# Homo sapiens CTSL – Procathepsin L (entries 1 to 232 of 697)

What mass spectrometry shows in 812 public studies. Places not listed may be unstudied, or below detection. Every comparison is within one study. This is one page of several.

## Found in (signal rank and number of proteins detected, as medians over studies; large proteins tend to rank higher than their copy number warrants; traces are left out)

* tumor-associated macrophages  rank 250 of 4700 (2 studies, 240 to 250)
* microglia  rank 370 of 7200 (1 study)
* circulating osteoprogenitor cells  rank 240 of 2900 (1 study)
* semen  rank 140 of 720 (1 study)
* cultured adipocytes  rank 420 of 6000 (1 study)
* DKFZ-BT40 cells  rank 430 of 5600 (1 study)
* monocyte-derived macrophages  rank 460 of 5000 (8 studies, middle half 270 to 750)
* pericytes (Homo sapiens with Severe acute respiratory syndrome coronavirus 2)  rank 530 of 6500 (1 study)
* induced hepatocytes  rank 540 of 5900 (1 study)
* aqueous humor  rank 200 of 740 (6 studies, 150 to 240)
* tear fluid  rank 360 of 2400 (7 studies, 160 to 940)
* tear fluid and conjunctival cells  rank 250 of 1100 (1 study)
* iPSC-derived microglia  rank 620 of 6500 (3 studies, 35 to 1500)
* kidney endothelial cells  rank 730 of 8500 (1 study)
* liver endothelial cells  rank 750 of 8400 (1 study)
* placenta  rank 450 of 2500 (1 study)
* pericytes (Homo sapiens with Human immunodeficiency virus 1 with Severe acute respiratory syndrome coronavirus 2)  rank 740 of 6500 (1 study)
* lung endothelial cells  rank 850 of 8500 (1 study)
* mature monocyte-derived dendritic cells  rank 570 of 3800 (1 study)
* testicular peritubular cells  rank 470 of 2600 (2 studies, 340 to 590)
* vitreous humor  rank 240 of 640 (3 studies, 160 to 260)
* cerebrospinal fluid  rank 290 of 860 (25 studies, middle half 260 to 380)
* cardiac endothelial cells  rank 940 of 8400 (1 study)
* cholangiocytes  rank 890 of 7500 (1 study)
* H1944 cells  rank 540 of 2700 (1 study)
* skeletal muscle myotubes  rank 610 of 3400 (2 studies, 340 to 880)
* aortic endothelial cells  rank 1000 of 8600 (1 study)
* mature monocyte-derived dendritic cells (Homo sapiens with human herpesvirus 1)  rank 690 of 3800 (1 study)
* endometrial stromal cells  rank 400 of 1300 (1 study)
* brain endothelial cells  rank 1000 of 8500 (1 study)
* carotid artery  rank 540 of 2200 (1 study)
* cortex-derived Silk-Ovarioids  rank 280 of 580 (1 study)
* gingival fibroblasts (Homo sapiens with Human alphaherpesvirus 1)  rank 840 of 5200 (1 study)
* granulosa cells  rank 740 of 4000 (4 studies, 300 to 3600)
* iPSC-derived macrophages  rank 790 of 4500 (4 studies, 160 to 1300)
* pericytes  rank 960 of 6500 (1 study)
* saliva  rank 340 of 790 (7 studies, 200 to 520)
* hepatocyte-like cells  rank 690 of 3300 (1 study)
* sputum  rank 520 of 1800 (3 studies, 520 to 570)
* monocyte-derived mature dendritic cells  rank 780 of 3900 (1 study)
* iPSC-derived cardiomyocytes  rank 1000 of 6400 (4 studies, 320 to 2700)
* ReN-derived astrocytes  rank 610 of 2300 (1 study)
* blood outgrowth endothelial cells  rank 1200 of 8300 (1 study)
* skin fibroblasts  rank 860 of 4500 (6 studies, 350 to 2200)
* monocyte-derived mature dendritic cells (Homo sapiens with Human alphaherpesvirus 1)  rank 810 of 3900 (1 study)
* carotid atherosclerotic plaque  rank 870 of 4400 (1 study)
* HSMM-C3 cells  rank 840 of 4100 (1 study)
* dermal fibroblasts  rank 970 of 5300 (8 studies, middle half 720 to 1200)
* monocyte-derived mature dendritic cells (Homo sapiens with Human alphaherpesvirus 2)  rank 850 of 3900 (1 study)
* medulla-derived Silk-Ovarioids  rank 330 of 580 (1 study)
* synovial fibroblasts  rank 880 of 4100 (2 studies, 820 to 950)
* BT40 cells  rank 950 of 4600 (1 study)
* iPSC-derived astrocytes  rank 1200 of 6900 (3 studies, 1000 to 2700)
* RCC4 cells  rank 1100 of 6300 (1 study)
* urine  rank 460 of 1100 (11 studies, middle half 320 to 510)
* brown adipocytes  rank 800 of 3100 (1 study)
* fibroblasts  rank 1200 of 6800 (5 studies, 1100 to 4300)
* HPNE cells  rank 1100 of 4900 (1 study)
* lymph node perfusate  rank 580 of 1500 (1 study)
* U-87 MG cells  rank 1300 of 7400 (3 studies, 1300 to 2700)
* myotubes  rank 760 of 2500 (1 study)
* valve interstitial cells  rank 1300 of 7600 (1 study)
* THP-1 macrophages  rank 1100 of 4800 (10 studies, middle half 630 to 1500)
* bone marrow stromal stem cells  rank 960 of 3700 (1 study)
* melanoma  rank 1400 of 7300 (3 studies, 950 to 5100)
* sweat  rank 480 of 920 (2 studies)
* H1975 cells  rank 880 of 3000 (1 study)
* THP-1 cells (Homo sapiens with Mycobacterium marinum)  rank 890 of 3100 (1 study)
* LX-2 cells  rank 1400 of 7300 (2 studies, 760 to 2000)
* macrophages  rank 980 of 3600 (2 studies, 780 to 1200)
* HPAF-II cells  rank 1100 of 4900 (1 study)
* choroid plexus organoids  rank 1300 of 6300 (1 study)
* amniotic fluid cells  rank 720 of 1800 (3 studies, 580 to 1900)
* LPS141 cells  rank 1400 of 6600 (1 study)
* dermal interstitial fluid  rank 620 of 1300 (1 study)
* DU145 cells  rank 1400 of 6200 (2 studies, 1200 to 1600)
* motor cortex  rank 980 of 3000 (1 study)
* monocytes (Homo sapiens with Zika virus)  rank 960 of 2800 (1 study)
* drain fluid  rank 700 of 1500 (1 study)
* head and neck squamous cell carcinoma tumor  rank 1700 of 9200 (1 study)
* bile  rank 820 of 2000 (2 studies, 560 to 1100)
* Capan-2 cells  rank 1300 of 4900 (1 study)
* myocardium  rank 1400 of 6000 (1 study)
* menstrual blood-derived mesenchymal stem cells  rank 660 of 1300 (1 study)
* colorectal tumor  rank 1500 of 6600 (2 studies, 1300 to 1700)
* pancreatic stellate cells  rank 600 of 1000 (1 study)
* ocular surface  rank 750 of 1600 (1 study)
* BT-549 cells  rank 1500 of 5900 (4 studies, 500 to 2000)
* stratum corneum  rank 1100 of 3500 (1 study)
* NCI-H2030 cells  rank 1400 of 5600 (2 studies, 1100 to 1800)
* mature monocyte-derived dendritic cells (Homo sapiens with human herpesvirus 2)  rank 1200 of 3800 (1 study)
* EBC-1 cells  rank 1400 of 5000 (2 studies, 1200 to 1500)
* Tig120 fibroblasts  rank 1200 of 3500 (1 study)
* IMR-90 cells  rank 1700 of 7500 (1 study)
* bile duct  rank 1400 of 4600 (1 study)
* cardiac fibroblasts  rank 1100 of 3200 (2 studies, 980 to 1300)
* blood plasma  rank 600 of 880 (2 studies, 560 to 640)
* right ventricle myocardium  rank 1000 of 2600 (1 study)
* A549-hACE2 cells  rank 1600 of 6700 (1 study)
* surgical drain fluid  rank 840 of 1700 (1 study)
* A549 cells (Homo sapiens with Influenza A virus)  rank 1700 of 7100 (4 studies, 710 to 4200)
* adipose-derived stem cells  rank 1200 of 3100 (1 study)
* DLD-1 cells  rank 1700 of 6600 (5 studies, 1100 to 4600)
* myospheres  rank 1000 of 2500 (1 study)
* U251 cells  rank 1600 of 5400 (3 studies, 1400 to 3600)
* HepaRG cells  rank 990 of 2200 (3 studies, 900 to 1100)
* kidney cortex  rank 1400 of 4600 (2 studies, 1000 to 1800)
* cardiac organoids  rank 1500 of 5200 (2 studies, 1400 to 1600)
* nasal epithelium ALI culture  rank 1400 of 4300 (1 study)
* HCCLM3 cells  rank 1600 of 5800 (1 study)
* SK-OV-3 cells  rank 1100 of 2800 (2 studies, 790 to 1500)
* nasal epithelium ALI culture (Homo sapiens with Severe acute respiratory syndrome coronavirus 2)  rank 1400 of 4300 (1 study)
* primary hepatocytes  rank 1600 of 5400 (2 studies, 1500 to 1700)
* bronchoalveolar lavage fluid  rank 980 of 2000 (3 studies, 240 to 2900)
* A549-hACE2 cells (Homo sapiens with Severe acute respiratory syndrome coronavirus 2)  rank 1800 of 6700 (1 study)
* articular chondrocytes  rank 1900 of 7200 (1 study)
* H460 cells  rank 1500 of 4800 (2 studies, 170 to 2900)
* BJ-5ta cells  rank 1800 of 6400 (1 study)
* mesenchymal stem cells  rank 1800 of 6300 (3 studies, 1400 to 3700)
* bone marrow mesenchymal progenitor cells  rank 1300 of 3500 (1 study)
* soleus muscle  rank 1700 of 5800 (1 study)
* bone marrow mesenchymal stem cells  rank 1700 of 5500 (2 studies, 1500 to 1900)
* glioblastoma primary cells  rank 1300 of 3200 (1 study)
* cytotrophoblast progenitor cells  rank 1200 of 2900 (1 study)
* NCI-H292 cells  rank 1800 of 6000 (1 study)
* osteoblasts  rank 2000 of 7100 (1 study)
* A549-ACE2 cells (Homo sapiens with Severe acute respiratory syndrome-related coronavirus)  rank 1800 of 5700 (1 study)
* OV81.2 cells  rank 2000 of 7200 (1 study)
* iPSC-derived endothelial cells  rank 1900 of 6700 (1 study)
* umbilical vein endothelial cells  rank 1800 of 5900 (2 studies, 1000 to 2700)
* cardiac microtissue  rank 1400 of 3300 (1 study)
* NCH82 cells  rank 1200 of 2600 (1 study)
* MelJuSo cells  rank 2000 of 6700 (1 study)
* BeWo b30 cells  rank 1500 of 4000 (1 study)
* A549 cells  rank 1900 of 6300 (28 studies, middle half 1300 to 2800)
* liver metastasis  rank 2000 of 7000 (1 study)
* cancer-associated fibroblasts  rank 2000 of 6700 (2 studies, 1700 to 2300)
* SCaBER cells  rank 1800 of 5400 (1 study)
* adipocytes  rank 1400 of 3000 (1 study)
* bone marrow mesenchymal stromal cells  rank 1700 of 4800 (2 studies, 1300 to 2200)
* HFF-1 cells (Homo sapiens with Monkeypox virus)  rank 1400 of 3000 (1 study)
* DKFZ-BT66 cells  rank 1900 of 5700 (1 study)
* pancreatic β-like cell spheroids  rank 1200 of 2400 (1 study)
* thyroid  rank 1100 of 1900 (1 study)
* SK-MEL-28 cells  rank 2100 of 7000 (2 studies, 1100 to 3100)
* KGN cells  rank 1600 of 4100 (3 studies, 470 to 1700)
* DAOY cells  rank 2000 of 5900 (2 studies)
* endothelial colony forming cells  rank 2400 of 8300 (1 study)
* lung tumor  rank 2000 of 5700 (4 studies, 1800 to 3200)
* SNU-423 cells  rank 2100 of 6600 (1 study)
* dental pulp stem cells  rank 1700 of 4400 (1 study)
* retinal pigment epithelium  rank 2200 of 7100 (1 study)
* interventricular septum  rank 1900 of 5400 (1 study)
* MDA-MB-436 cells  rank 1100 of 1600 (1 study)
* bone marrow plasma cells  rank 1700 of 3900 (1 study)
* uterine fluid  rank 1300 of 2400 (1 study)
* NCI-H838 cells  rank 1500 of 3100 (1 study)
* colon mucosa  rank 1700 of 4200 (3 studies, 930 to 2100)
* mammary epithelial and breast cancer cell lines  rank 1800 of 4300 (1 study)
* heart  rank 1500 of 3000 (2 studies, 1000 to 1900)
* monocytes  rank 1500 of 3000 (3 studies, 1100 to 2400)
* foreskin fibroblasts  rank 1900 of 5100 (2 studies, 1200 to 2600)
* ARPE-19 cells  rank 2200 of 6600 (2 studies, 840 to 3600)
* OV231 cells  rank 2300 of 7200 (1 study)
* H1792 cells  rank 1500 of 2900 (1 study)
* placenta barrier model  rank 2300 of 7000 (1 study)
* hepatic progenitor cells  rank 1600 of 3400 (1 study)
* U2OS cells  rank 2100 of 5800 (10 studies, middle half 1800 to 3000)
* NT2 cells  rank 2200 of 6100 (2 studies, 1400 to 2900)
* dermal lymphatic endothelial cells  rank 1900 of 4600 (1 study)
* mitral valve  rank 1500 of 3000 (1 study)
* A549 cells (Homo sapiens with Severe acute respiratory syndrome coronavirus 2)  rank 1700 of 3600 (3 studies, 910 to 4100)
* CuFi-5 cells  rank 1700 of 3700 (1 study)
* low-grade serous ovarian carcinoma cell lines  rank 2100 of 5500 (1 study)
* QBI-293 cells  rank 2400 of 7000 (1 study)
* WM-266-4 cells  rank 1400 of 2500 (1 study)
* lung  rank 1900 of 4700 (7 studies, 1200 to 3500)
* THP-1 macrophages (Homo sapiens with Vaccinia virus)  rank 2400 of 7200 (1 study)
* HFFF2 cells  rank 2300 of 6700 (1 study)
* HCA2 fibroblasts  rank 1300 of 2000 (1 study)
* kidney  rank 1500 of 2700 (6 studies, 620 to 2000)
* hepatocyte spheroids  rank 1600 of 3200 (3 studies, 390 to 2000)
* RH36 cells  rank 1900 of 4300 (1 study)
* A375 cells  rank 2300 of 6200 (10 studies, middle half 1800 to 3100)
* A549-ACE2 cells  rank 2200 of 5700 (3 studies, 2000 to 2600)
* OKF6/TERT1 cells  rank 1900 of 4100 (1 study)
* MEG-01 cells  rank 2500 of 7300 (2 studies, 2200 to 2800)
* tumor pericytes  rank 2200 of 5600 (1 study)
* HFFF2 cells (Homo sapiens with Human betaherpesvirus 5)  rank 2400 of 6800 (1 study)
* aortic valve  rank 1800 of 3800 (1 study)
* QH cells  rank 1700 of 3500 (1 study)
* Panc-1 cells  rank 2500 of 7200 (4 studies, 2200 to 2600)
* pleura  rank 2200 of 5500 (1 study)
* kidney organoids  rank 1800 of 3800 (2 studies, 840 to 2800)
* 1321N1 cells  rank 3100 of 11000 (1 study)
* myoblasts  rank 1700 of 3400 (1 study)
* PSN1 cells  rank 2800 of 8900 (1 study)
* RKO cells  rank 2500 of 7100 (4 studies, 1900 to 4200)
* high-grade glioma  rank 2000 of 4600 (1 study)
* WM239A cells  rank 2500 of 7200 (1 study)
* SNU-387 cells  rank 2400 of 6300 (2 studies, 2100 to 2700)
* MDA-MB-231 cells  rank 2300 of 5800 (18 studies, middle half 1900 to 2800)
* SET-2 cells  rank 2300 of 5900 (1 study)
* WI-38 cells  rank 1500 of 2500 (1 study)
* 786-O cells  rank 1400 of 2200 (1 study)
* hESC-derived organoids  rank 2600 of 7200 (1 study)
* HFFF-TERT fibroblasts (Homo sapiens with human cytomegalovirus)  rank 2300 of 5800 (1 study)
* BT12 cells  rank 1500 of 2400 (1 study)
* iPSC-derived retinal pigment epithelium  rank 2600 of 7600 (1 study)
* meibomian gland carcinoma cells  rank 1900 of 3800 (1 study)
* 1411H cells  rank 1400 of 2100 (1 study)
* LGG275 astrocytoma cells  rank 2200 of 5300 (1 study)
* fibroblasts (Homo sapiens with human cytomegalovirus)  rank 2500 of 6600 (1 study)
* fibroblasts (Homo sapiens with Human betaherpesvirus 5)  rank 2600 of 6900 (1 study)
* Huh7 cells (Homo sapiens with Severe acute respiratory syndrome coronavirus 2)  rank 2400 of 5900 (2 studies, 1700 to 3000)
* trophectoderm-like cells  rank 2900 of 8600 (1 study)
* intestine  rank 1500 of 2400 (2 studies, 1300 to 1800)
* infrarenal aorta  rank 1500 of 2300 (1 study)
* olfactory neuroepithelial cells  rank 1700 of 2900 (1 study)
* K562 cells  rank 2600 of 7000 (14 studies, middle half 2000 to 3400)
* HCC1937 cells  rank 2000 of 4100 (1 study)
* A-498 cells  rank 2300 of 5300 (2 studies, 2200 to 2400)
* lentoid bodies  rank 2900 of 8700 (1 study)
* 92-1 cells  rank 1700 of 2900 (1 study)
* luminal progenitor cells  rank 2400 of 5800 (1 study)
* VL-17A cells  rank 2500 of 6100 (1 study)
* pancreas  rank 2400 of 5500 (2 studies, 420 to 4300)
* fibroblastic foci  rank 1700 of 2700 (1 study)
* HFF-1 cells (Homo sapiens with Human betaherpesvirus 5)  rank 2300 of 5100 (1 study)
* liver  rank 2300 of 4800 (14 studies, middle half 1400 to 2600)
* HepG2 cells  rank 2800 of 7400 (14 studies, middle half 2100 to 3700)
* OVCAR-3 cells  rank 3000 of 8700 (2 studies, 2900 to 3200)